## STA6 (Glucose-1-phosphate adenylyltransferase) in Chlamydomonas reinhardtii

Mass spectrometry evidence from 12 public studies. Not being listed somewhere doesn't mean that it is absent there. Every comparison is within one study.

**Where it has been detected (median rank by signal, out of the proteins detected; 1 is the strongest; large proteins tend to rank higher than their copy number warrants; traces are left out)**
• cultured cells [rank 260 of 1900 (10 studies, middle half 200 to 430)]

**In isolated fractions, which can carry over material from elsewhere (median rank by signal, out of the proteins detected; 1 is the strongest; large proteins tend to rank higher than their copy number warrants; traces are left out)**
• cultured cells, membranes [rank 220 of 1800 (1 study)]
• cultured cells, thylakoids [rank 480 of 2200 (1 study)]